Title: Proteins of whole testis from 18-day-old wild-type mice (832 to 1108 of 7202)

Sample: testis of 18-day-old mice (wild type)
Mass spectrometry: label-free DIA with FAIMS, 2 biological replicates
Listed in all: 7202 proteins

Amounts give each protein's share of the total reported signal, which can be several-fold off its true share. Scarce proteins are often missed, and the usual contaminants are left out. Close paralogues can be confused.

Coro1b (Coronin-1B): 210 ppm; Prpf8 (Pre-mRNA-processing-splicing factor 8): 210 ppm; Gps1 (COP9 signalosome complex subunit 1): 210 ppm; Mars1 (Methionine--tRNA ligase, cytoplasmic): 210 ppm; Prkar1a (cAMP-dependent protein kinase type I-alpha regulatory subunit): 210 ppm; Ube2d2 (Ubiquitin-conjugating enzyme E2 D2): 210 ppm; Lman1 (Protein ERGIC-53): 210 ppm; Samm50 (Sorting and assembly machinery component 50 homolog): 210 ppm; Afg2a (ATPase family gene 2 protein homolog A): 210 ppm; Psma2 (Proteasome subunit alpha type-2): 210 ppm; Ap1g1 (AP-1 complex subunit gamma-1): 210 ppm; Actr1b (Beta-centractin): 210 ppm; Naa15 (N-alpha-acetyltransferase 15, NatA auxiliary subunit): 210 ppm; Twf1 (Twinfilin-1): 210 ppm.
Uba2 (SUMO-activating enzyme subunit 2): 210 ppm; Cat (Catalase): 210 ppm; Stt3b (Dolichyl-diphosphooligosaccharide--protein glycosyltransferase subunit STT3B): 210 ppm; Gars1 (Glycine--tRNA ligase): 210 ppm; Acads (Short-chain specific acyl-CoA dehydrogenase, mitochondrial): 210 ppm; Dnpep (Aspartyl aminopeptidase): 210 ppm; Farsa (Phenylalanine--tRNA ligase alpha subunit): 210 ppm; Xpo5 (Exportin-5): 210 ppm; Nras (GTPase NRas): 210 ppm; Mtap (S-methyl-5'-thioadenosine phosphorylase): 210 ppm; Sod2 (Superoxide dismutase [Mn], mitochondrial): 210 ppm; Lamb1 (Laminin subunit beta-1): 210 ppm; Por (NADPH--cytochrome P450 reductase): 200 ppm; Msn (Moesin): 200 ppm.
Tm9sf3 (Transmembrane 9 superfamily member 3): 200 ppm; Abcf1 (ATP-binding cassette sub-family F member 1): 200 ppm; Sntb2 (Beta-2-syntrophin): 200 ppm; Col4a1 (Collagen alpha-1(IV) chain): 200 ppm; Btf3l4 (Transcription factor BTF3 homolog 4): 200 ppm; Ilf3 (Interleukin enhancer-binding factor 3): 200 ppm; Hdgf (Hepatoma-derived growth factor): 200 ppm; Blvrb (Flavin reductase (NADPH)): 200 ppm; Mageb4 (Melanoma-associated antigen B4): 200 ppm; Rpl28 (Large ribosomal subunit protein eL28): 200 ppm; Arf4 (ADP-ribosylation factor 4): 200 ppm; Tnpo1 (Transportin-1): 200 ppm; Pmpca (Mitochondrial-processing peptidase subunit alpha): 200 ppm; Ap1m1 (AP-1 complex subunit mu-1): 200 ppm.
Acot1 (Acyl-coenzyme A thioesterase 1): 200 ppm; Ap2a1 (AP-2 complex subunit alpha-1): 200 ppm; Atp6v1a (V-type proton ATPase catalytic subunit A): 200 ppm; Tomm70 (Mitochondrial import receptor subunit TOM70): 200 ppm; Psmc4 (26S proteasome regulatory subunit 6B): 200 ppm; Bsg (Basigin): 200 ppm; Ctsb (Cathepsin B): 200 ppm; Dhx15 (ATP-dependent RNA helicase DHX15): 200 ppm; Ndufa9 (NADH dehydrogenase [ubiquinone] 1 alpha subcomplex subunit 9, mitochondrial): 200 ppm; Nsfl1c (NSFL1 cofactor p47): 200 ppm; Hmbs (Porphobilinogen deaminase): 200 ppm; Pitrm1 (Presequence protease, mitochondrial): 200 ppm; Iars2 (Isoleucine--tRNA ligase, mitochondrial): 200 ppm; Rrbp1 (Ribosome-binding protein 1): 200 ppm.
Nudt21 (Cleavage and polyadenylation specificity factor subunit 5): 200 ppm; Hdhd5 (Haloacid dehalogenase-like hydrolase domain-containing 5): 200 ppm; Snrpa (U1 small nuclear ribonucleoprotein A): 200 ppm; Tnpo2 (Transportin-2): 200 ppm; Psmd1 (26S proteasome non-ATPase regulatory subunit 1): 200 ppm; Mthfd1 (C-1-tetrahydrofolate synthase, cytoplasmic): 200 ppm; Nf1 (Neurofibromin): 200 ppm; Slc25a18 (Mitochondrial glutamate carrier 2): 200 ppm; Rras (Ras-related protein R-Ras): 200 ppm; Arpc2 (Actin-related protein 2/3 complex subunit 2): 200 ppm; Cyp17a1 (Steroid 17-alpha-hydroxylase/17,20 lyase): 200 ppm; Hdgfl2 (Hepatoma-derived growth factor-related protein 2): 200 ppm; Psmd8 (26S proteasome non-ATPase regulatory subunit 8): 190 ppm; Srm (Spermidine synthase): 190 ppm.
Psmd7 (26S proteasome non-ATPase regulatory subunit 7): 190 ppm; Napg (Gamma-soluble NSF attachment protein): 190 ppm; Pgm3 (Phosphoacetylglucosamine mutase): 190 ppm; Umps (Uridine 5'-monophosphate synthase): 190 ppm; Mylk (Myosin light chain kinase, smooth muscle): 190 ppm; Pdcd4 (Programmed cell death protein 4): 190 ppm; Yars1 (Tyrosine--tRNA ligase, cytoplasmic): 190 ppm; Mycbp (c-Myc-binding protein): 190 ppm; C1qbp (Complement component 1 Q subcomponent-binding protein, mitochondrial): 190 ppm; Paip1 (Polyadenylate-binding protein-interacting protein 1): 190 ppm; Sec31a (Protein transport protein Sec31A): 190 ppm; Kif5b (Kinesin-1 heavy chain): 190 ppm; Hint2 (Adenosine 5'-monophosphoramidase HINT2): 190 ppm; Vps52 (Vacuolar protein sorting-associated protein 52 homolog): 190 ppm.
Tars1 (Threonine--tRNA ligase 1, cytoplasmic): 190 ppm; Ndufv2 (NADH dehydrogenase [ubiquinone] flavoprotein 2, mitochondrial): 190 ppm; Ppp1cb (Serine/threonine-protein phosphatase PP1-beta catalytic subunit): 190 ppm; Arpc5 (Actin-related protein 2/3 complex subunit 5): 190 ppm; Nt5c2 (Cytosolic purine 5'-nucleotidase): 190 ppm; Septin14 (Septin-14): 190 ppm; Lamp2 (Lysosome-associated membrane glycoprotein 2): 190 ppm; Eif4e (Eukaryotic translation initiation factor 4E): 190 ppm; Ndufv1 (NADH dehydrogenase [ubiquinone] flavoprotein 1, mitochondrial): 190 ppm; Eny2 (Transcription and mRNA export factor ENY2): 190 ppm; Uqcrc2 (Cytochrome b-c1 complex subunit 2, mitochondrial): 190 ppm; Pdhb (Pyruvate dehydrogenase E1 component subunit beta, mitochondrial): 190 ppm; Hpf1 (Histone PARylation factor 1): 190 ppm; Yes1 (Tyrosine-protein kinase Yes): 190 ppm.
Myo7a (Unconventional myosin-VIIa): 190 ppm; Gna12 (Guanine nucleotide-binding protein subunit alpha-12): 190 ppm; Ints3 (Integrator complex subunit 3): 190 ppm; Naca (Nascent polypeptide-associated complex subunit alpha, muscle-specific form): 190 ppm; Sf3b3 (Splicing factor 3B subunit 3): 190 ppm; Srrt (Serrate RNA effector molecule homolog): 190 ppm; Dbt (Lipoamide acyltransferase component of branched-chain alpha-keto acid dehydrogenase complex, mitochondrial): 190 ppm; Dynll2 (Dynein light chain 2, cytoplasmic): 190 ppm; Fth1 (Ferritin heavy chain): 190 ppm; Rbbp4 (Histone-binding protein RBBP4): 190 ppm; Afg3l2 (Mitochondrial inner membrane m-AAA protease component AFG3L2): 190 ppm; Txndc12 (Thioredoxin domain-containing protein 12): 190 ppm; Matr3 (Matrin-3): 190 ppm; Bub3 (Mitotic checkpoint protein BUB3): 190 ppm.
Nsf (Vesicle-fusing ATPase): 190 ppm; Rbm14 (RNA-binding protein 14): 190 ppm; Dpysl4 (Dihydropyrimidinase-related protein 4): 190 ppm; Eci1 (Enoyl-CoA delta isomerase 1, mitochondrial): 190 ppm; Ppp1r7 (Protein phosphatase 1 regulatory subunit 7): 180 ppm; G6pdx (Glucose-6-phosphate 1-dehydrogenase X): 180 ppm; Rfc2 (Replication factor C subunit 2): 180 ppm; Mesd (LRP chaperone MESD): 180 ppm; Mob1a (MOB kinase activator 1A): 180 ppm; Tnpo3 (Transportin-3): 180 ppm; Vps25 (Vacuolar protein-sorting-associated protein 25): 180 ppm; Rab1a (Ras-related protein Rab-1A): 180 ppm; Smc1b (Structural maintenance of chromosomes protein 1B): 180 ppm; Smarca1 (SWI/SNF-related matrix-associated actin-dependent regulator of chromatin subfamily A member 1): 180 ppm.
Ubxn1 (UBX domain-containing protein 1): 180 ppm; Hsd17b12 (Very-long-chain 3-oxoacyl-CoA reductase): 180 ppm; Cops6 (COP9 signalosome complex subunit 6): 180 ppm; Plbd2 (Putative phospholipase B-like 2): 180 ppm; Agpat4 (1-acyl-sn-glycerol-3-phosphate acyltransferase delta): 180 ppm; Actn4 (Alpha-actinin-4): 180 ppm; Ufm1 (Ubiquitin-fold modifier 1): 180 ppm; Nans (N-acetylneuraminate-9-phosphate synthase): 180 ppm; Tbca (Tubulin-specific chaperone A): 180 ppm; Ak3 (GTP:AMP phosphotransferase AK3, mitochondrial): 180 ppm; Cd81 (CD81 antigen): 180 ppm; Tpm1 (Tropomyosin alpha-1 chain): 180 ppm; Ufd1 (Ubiquitin recognition factor in ER-associated degradation protein 1): 180 ppm; Supt16h (FACT complex subunit SPT16): 180 ppm.
Thoc2 (THO complex subunit 2): 180 ppm; Col4a2 (Collagen alpha-2(IV) chain): 180 ppm; Erlin2 (Erlin-2): 180 ppm; Eif3d (Eukaryotic translation initiation factor 3 subunit D): 180 ppm; Nt5e (5'-nucleotidase): 180 ppm; Espn (Espin): 180 ppm; Blvra (Biliverdin reductase A): 180 ppm; Lamc1 (Laminin subunit gamma-1): 180 ppm; Arpc1b (Actin-related protein 2/3 complex subunit 1B): 180 ppm; Snrnp40 (U5 small nuclear ribonucleoprotein 40 kDa protein): 180 ppm; Sacm1l (Phosphatidylinositol-3-phosphatase SAC1): 180 ppm; Sec23ip (SEC23-interacting protein): 180 ppm; Top1 (DNA topoisomerase 1): 180 ppm; Hint1 (Adenosine 5'-monophosphoramidase HINT1): 180 ppm.
Actg2 (Actin, gamma-enteric smooth muscle): 180 ppm; Rps15 (Small ribosomal subunit protein uS19): 180 ppm; Nedd4 (E3 ubiquitin-protein ligase NEDD4): 180 ppm; Map1b (Microtubule-associated protein 1B): 170 ppm; Copg1 (Coatomer subunit gamma-1): 170 ppm; Hddc2 (5'-deoxynucleotidase HDDC2): 170 ppm; Sparc (SPARC): 170 ppm; Ptrh2 (Peptidyl-tRNA hydrolase 2, mitochondrial): 170 ppm; Srp9 (Signal recognition particle 9 kDa protein): 170 ppm; Arl8b (ADP-ribosylation factor-like protein 8B): 170 ppm; Actl6a (Actin-like protein 6A): 170 ppm; Ddx39a (ATP-dependent RNA helicase DDX39A): 170 ppm; Ppat (Amidophosphoribosyltransferase): 170 ppm; Flna (Filamin-A): 170 ppm.
Spcs2 (Signal peptidase complex subunit 2): 170 ppm; Anxa4 (Annexin A4): 170 ppm; Tfrc (Transferrin receptor protein 1): 170 ppm; Ndufs8 (NADH dehydrogenase [ubiquinone] iron-sulfur protein 8, mitochondrial): 170 ppm; Ruvbl2 (RuvB-like 2): 170 ppm; Ube2m (NEDD8-conjugating enzyme Ubc12): 170 ppm; Nid1 (Nidogen-1): 170 ppm; Ssr4 (Translocon-associated protein subunit delta): 170 ppm; Shmt2 (Serine hydroxymethyltransferase, mitochondrial): 170 ppm; Anp32b (Acidic leucine-rich nuclear phosphoprotein 32 family member B): 170 ppm; Cotl1 (Coactosin-like protein): 170 ppm; Ahcyl1 (S-adenosylhomocysteine hydrolase-like protein 1): 170 ppm; Dctn2 (Dynactin subunit 2): 170 ppm; Rnf213 (E3 ubiquitin-protein ligase RNF213): 170 ppm.
Snrpc (U1 small nuclear ribonucleoprotein C): 170 ppm; Mdn1 (Midasin): 170 ppm; Emc1 (ER membrane protein complex subunit 1): 170 ppm; Tpr (Nucleoprotein TPR): 170 ppm; Eif2b3 (Eukaryotic translation initiation factor 2B, subunit 3): 170 ppm; Ublcp1 (Ubiquitin-like domain-containing CTD phosphatase 1): 170 ppm; Ftl1 (Ferritin light chain 1): 170 ppm; Snrnp200 (U5 small nuclear ribonucleoprotein 200 kDa helicase): 170 ppm; Plaa (Phospholipase A-2-activating protein): 170 ppm; Ap3b1 (AP-3 complex subunit beta-1): 170 ppm; Timm50 (Mitochondrial import inner membrane translocase subunit TIM50): 170 ppm; Uso1 (General vesicular transport factor p115): 170 ppm; Upf1 (Regulator of nonsense transcripts 1): 170 ppm; Sts (Steryl-sulfatase): 170 ppm.
Tmem33 (Transmembrane protein 33): 170 ppm; Sepsecs (O-phosphoseryl-tRNA(Sec) selenium transferase): 170 ppm; Kctd12 (BTB/POZ domain-containing protein KCTD12): 170 ppm; Rtn4 (Reticulon-4): 170 ppm; Sec11a (Signal peptidase complex catalytic subunit SEC11A): 170 ppm; Efl1 (Elongation factor-like GTPase 1): 170 ppm; Hat1 (Histone acetyltransferase type B catalytic subunit): 170 ppm; Abce1 (ATP-binding cassette sub-family E member 1): 170 ppm; Dpysl5 (Dihydropyrimidinase-related protein 5): 170 ppm; Nars1 (Asparagine--tRNA ligase, cytoplasmic): 170 ppm; Msh6 (DNA mismatch repair protein Msh6): 170 ppm; Ppp2r2a (Serine/threonine-protein phosphatase 2A 55 kDa regulatory subunit B alpha isoform): 170 ppm; Pmpcb (Mitochondrial-processing peptidase subunit beta): 170 ppm; Sgta (Small glutamine-rich tetratricopeptide repeat-containing protein alpha): 170 ppm.
Mccc1 (Methylcrotonoyl-CoA carboxylase subunit alpha, mitochondrial): 160 ppm; Plcd3 (1-phosphatidylinositol 4,5-bisphosphate phosphodiesterase delta-3): 160 ppm; Stx12 (Syntaxin-12): 160 ppm; Wars1 (Tryptophan--tRNA ligase, cytoplasmic): 160 ppm; Fkbp6 (Inactive peptidyl-prolyl cis-trans isomerase FKBP6): 160 ppm; Chchd3 (MICOS complex subunit Mic19): 160 ppm; Psmb7 (Proteasome subunit beta type-7): 160 ppm; Sh3bgrl3 (SH3 domain-binding glutamic acid-rich-like protein 3): 160 ppm; Smc2 (Structural maintenance of chromosomes protein 2): 160 ppm; Rpa3 (Replication protein A 14 kDa subunit): 160 ppm; Tbcb (Tubulin-folding cofactor B): 160 ppm; Acot7 (Cytosolic acyl coenzyme A thioester hydrolase): 160 ppm; Cpne1 (Copine-1): 160 ppm; Cttn (Src substrate cortactin): 160 ppm.
Comt (Catechol O-methyltransferase): 160 ppm; Isoc2a (Isochorismatase domain-containing protein 2A): 160 ppm; Lum (Lumican): 160 ppm; Vps4b (Vacuolar protein sorting-associated protein 4B): 160 ppm; Macf1 (Microtubule-actin cross-linking factor 1, isoforms 1/2/3/4): 160 ppm; Eif4g2 (Eukaryotic translation initiation factor 4 gamma 2): 160 ppm; Akr7a2 (Aflatoxin B1 aldehyde reductase member 2): 160 ppm; Jpt1 (Jupiter microtubule associated homolog 1): 160 ppm; Rnps1 (RNA-binding protein with serine-rich domain 1): 160 ppm; Lsm7 (U6 snRNA-associated Sm-like protein LSm7): 160 ppm; Hmgb1 (High mobility group protein B1): 160 ppm; Tomm40 (Mitochondrial import receptor subunit TOM40 homolog): 160 ppm; Cyrib (CYFIP-related Rac1 interactor B): 160 ppm; Bdh1 (D-beta-hydroxybutyrate dehydrogenase, mitochondrial): 160 ppm.
Ctnnd1 (Catenin delta-1): 160 ppm; Galk1 (Galactokinase): 160 ppm; Cops2 (COP9 signalosome complex subunit 2): 160 ppm; Dync1li1 (Cytoplasmic dynein 1 light intermediate chain 1): 160 ppm; Ddx46 (Probable ATP-dependent RNA helicase DDX46): 160 ppm; Rbm39 (RNA-binding protein 39): 160 ppm; Ckb (Creatine kinase B-type): 160 ppm; Dtd2 (D-aminoacyl-tRNA deacylase 2): 160 ppm; Ndufa10 (NADH dehydrogenase [ubiquinone] 1 alpha subcomplex subunit 10, mitochondrial): 160 ppm; Samhd1 (Deoxynucleoside triphosphate triphosphohydrolase SAMHD1): 160 ppm; Tpm2 (Tropomyosin beta chain): 160 ppm; Nomo1 (BOS complex subunit NOMO1): 160 ppm; Dis3 (Exosome complex exonuclease RRP44): 160 ppm; Aars1 (Alanine--tRNA ligase, cytoplasmic): 160 ppm.
Fga (Fibrinogen alpha chain): 160 ppm; Pes1 (Pescadillo homolog): 160 ppm; Supt5h (Transcription elongation factor SPT5): 160 ppm; Cpsf7 (Cleavage and polyadenylation specificity factor subunit 7): 160 ppm; Strbp (Spermatid perinuclear RNA-binding protein): 160 ppm; Ndufs7 (NADH dehydrogenase [ubiquinone] iron-sulfur protein 7, mitochondrial): 160 ppm; Numa1 (Nuclear mitotic apparatus protein 1): 160 ppm; Pdpr (Pyruvate dehydrogenase phosphatase regulatory subunit, mitochondrial): 160 ppm; Psmc6 (26S proteasome regulatory subunit 10B): 160 ppm; Ilk (Scaffold protein ILK): 160 ppm; Prmt5 (Protein arginine N-methyltransferase 5): 160 ppm; Cpt1a (Carnitine O-palmitoyltransferase 1, liver isoform): 160 ppm; Rab2a (Ras-related protein Rab-2A): 160 ppm; Cyria (CYFIP-related Rac1 interactor A): 160 ppm.
Guk1 (Guanylate kinase): 160 ppm; Prpf6 (Pre-mRNA-processing factor 6): 150 ppm; Mcam (Cell surface glycoprotein MUC18): 150 ppm; Top2b (DNA topoisomerase 2-beta): 150 ppm; Aimp2 (Aminoacyl tRNA synthase complex-interacting multifunctional protein 2): 150 ppm; Uqcrb (Cytochrome b-c1 complex subunit 7): 150 ppm; Cdk5 (Cyclin-dependent kinase 5): 150 ppm; Mpst (3-mercaptopyruvate sulfurtransferase): 150 ppm; Pdk3 ([Pyruvate dehydrogenase (acetyl-transferring)] kinase isozyme 3, mitochondrial): 150 ppm; Uchl3 (Ubiquitin carboxyl-terminal hydrolase isozyme L3): 150 ppm; Osbpl9 (Oxysterol-binding protein-related protein 9): 150 ppm.